## Homo sapiens ADCY7 (Adenylate cyclase type 7)

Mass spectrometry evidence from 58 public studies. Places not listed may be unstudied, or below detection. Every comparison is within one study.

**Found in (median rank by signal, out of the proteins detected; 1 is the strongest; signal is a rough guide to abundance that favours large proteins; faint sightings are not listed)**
pancreatic cancer cells  #2700 of 6300 (1 study)
pleura  #2700 of 5500 (1 study)
monocyte-derived macrophages  #2700 of 5000 (2 studies, 2500 to 2800)
mature monocyte-derived dendritic cells (Homo sapiens with human herpesvirus 1)  #2600 of 3800 (1 study)
CD4+ T cells  #3900 of 7700 (1 study)
THP-1 cells  #3700 of 6100 (2 studies, 3600 to 3700)
pelvis bone marrow  #3700 of 5500 (1 study)
peripheral blood mononuclear cells  #3900 of 5900 (1 study)
iPSC-derived microglia  #4300 of 6700 (2 studies, 4100 to 4400)
U2OS cells  #4600 of 7400 (3 studies, 2900 to 5000)
mesenchymal stem cells  #4500 of 6800 (1 study)
MV4-11 cells  #4600 of 7000 (4 studies, 2300 to 6500)
synovial membrane  #4700 of 7000 (1 study)
iPSC-derived macrophages  #5400 of 9100 (1 study)
SaOS-2 cells  #4900 of 7000 (1 study)
LPS141 cells  #5300 of 8200 (1 study)
NCI-H1975 cells  #5300 of 7900 (1 study)
Jurkat cells  #5200 of 7700 (1 study)
KBM-7 cells  #5200 of 7500 (1 study)
head and neck squamous cell carcinoma tumor  #6200 of 9200 (1 study)
HT-1080 cells  #6100 of 8900 (1 study)

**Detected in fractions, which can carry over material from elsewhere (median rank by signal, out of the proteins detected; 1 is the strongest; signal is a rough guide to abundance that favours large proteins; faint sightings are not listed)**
CD14+ monocytes, cell surface  #84 of 500 (1 study)
RPMI 8226 cells, cell surface  #270 of 2900 (2 studies, 220 to 320)
plasma cells, cell surface  #340 of 3500 (1 study)
myeloma cell lines, cell surface  #170 of 850 (1 study)
monocytes, cell surface  #140 of 500 (1 study)
KOPN-8 cells, cell surface  #310 of 2100 (1 study)
SEM cells, cell surface  #430 of 2400 (1 study)
pancreatic stellate cells, cell surface  #430 of 1800 (1 study)
AMO-1 cells, cell surface  #900 of 3300 (1 study)

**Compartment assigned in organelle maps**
plasma membrane  U2OS cells, iNeurons

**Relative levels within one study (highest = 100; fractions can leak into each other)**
HCC1937 cells 100, HCC70 cells 98, HCC1569 cells 89, HCC1187 cells 79, down to MCF7 cells 44
KOPN-8 cells cell surface 100, SEM cells cell surface 71, REH cells cell surface 33, TOM-1 cells cell surface 25, down to SUP-B15 cells cell surface 10
TALL-104 cells 100, Kasumi-10 cells 53, COG-LL-317 cells 44, ALL-SIL cells 39, down to 697 cells 8

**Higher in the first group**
human acute myeloid leukaemia cells | TGS1 knockdown vs control shRNA | quantified only in TGS1 knockdown (n=3)
primary human brain astrocytes cultured from healthy cortical tissue | SARS-CoV-2 infection vs mock | 1.4-fold (n=3)
primary human brain astrocytes cultured from healthy cortical tissue | HIV-1 and SARS-CoV-2 co-infection vs mock | 1.4-fold (n=3)
human HCCLM3 hepatocellular carcinoma cells | TGFB1 (10 ng/mL, 48 h) vs untreated | 3.1-fold (n=3)
lysosomes isolated by Lyso-IP from human K562 CRISPRi cells (total lysosomal extract) | MYLIP knockdown vs non-targeting control | 1.4-fold (n=3)
membrane proteins from human lung adenocarcinoma cell lines | CL1-5 cell line vs CL1-0 cell line | 1.8-fold (n=3)
human MIA PaCa-2 pancreatic cancer cells | JPH203 plus MK-2206 vs JPH203 alone | 1.4-fold (n=3)
human NCI-H1944 lung adenocarcinoma cells | IFN-γ (48 h) vs no IFN-γ, both with PTP4A1 siRNA | 1.5-fold (n=3)
human OCI-Ly18 diffuse large B cell lymphoma cells | DOT1L inhibitor plus EZH2 inhibitor vs DMSO | 1.5-fold (n=4)
human PaTu-8988T pancreatic cancer cells | 5 uM brequinar (24 h) vs DMSO | 1.3-fold (n=3)
human ReNcell neural stem cells differentiated into neurons | day 18 vs day 0 of neuronal induction, 2D culture | 2.1-fold (n=2)
human ReNcell neural stem cells differentiated into neurons | day 3 vs day 0 of neuronal induction, 3D culture | 10-fold (n=2)
human ReNcell neural stem cells differentiated into neurons | day 8 vs day 0 of neuronal induction, 3D culture | 8.7-fold (n=2)
human ReNcell neural stem cells differentiated into neurons | day 18 vs day 0 of neuronal induction, 3D culture | 5.9-fold (n=2)

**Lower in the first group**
primary B cells isolated from human peripheral blood and cultured | EBV infection (2 days) vs uninfected | 1.8-fold (n=3)
primary B cells isolated from human peripheral blood and cultured | EBV infection (4 days) vs uninfected | 1.9-fold (n=3)
primary B cells isolated from human peripheral blood and cultured | EBV infection (7 days) vs uninfected | 2.2-fold (n=3)
primary B cells isolated from human peripheral blood and cultured | EBV infection (14 days) vs uninfected | 3.1-fold (n=3)
primary B cells isolated from human peripheral blood and cultured | EBV infection (28 days) vs uninfected | 2.9-fold (n=3)
human Calu-3 cells | SARS-CoV-2 infection (24 h) vs mock | 1.5-fold (n=3)
proliferative early-passage human IMR90 lung fibroblasts | DMAG-17 (3 days) vs untreated | quantified only in untreated (n=3)
human induced pluripotent stem cells 201B7 vs human dermal fibroblasts HDF1388 in culture | iPSC 201B7 vs parental dermal fibroblasts | 6.2-fold (n=3)
early-stage non-small cell lung cancer tumours | large cell neuroendocrine carcinoma vs adenocarcinoma | 1.3-fold (n=10)
primary human myotubes differentiated in culture from skeletal muscle myoblasts in serum-free medium | day 10 vs day 1 of differentiation, without IGF1 | quantified only in -IGF1 day 1 (n=4)
primary human myotubes differentiated in culture from skeletal muscle myoblasts in serum-free medium | day 10 vs day 1 of differentiation, with IGF1 | quantified only in +IGF1 day 1 (n=4)

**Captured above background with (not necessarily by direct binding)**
anti-galectin-9 immunoprecipitates from human monocyte-derived dendritic cells vs anti-IgG isotype control immunoprecipitates from human monocyte-derived dendritic cells | galectin-9 IP vs isotype IgG IP | quantified only in Gal9 IP (n=3)

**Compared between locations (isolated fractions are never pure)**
Homo sapiens CD4+ T cells | membrane/organelle fraction vs cytosol, resting cells | 2-fold higher (n=3)
extracellular vesicles from conditioned medium of human Jurkat cells | 100,000 g pellet vs 10,000 g pellet | 1.8-fold higher (n=3)

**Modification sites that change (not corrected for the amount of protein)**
S269 phosphorylation (P51828): human BL-2 Burkitt lymphoma cells | 30 min anti-IgM stimulation vs unstimulated, both with DMSO solvent | 1.6-fold higher (n=2)
S505 phosphorylation (P51828): human ML-1 cells | 10% serum (10 min) vs untreated | 2.4-fold higher (n=4)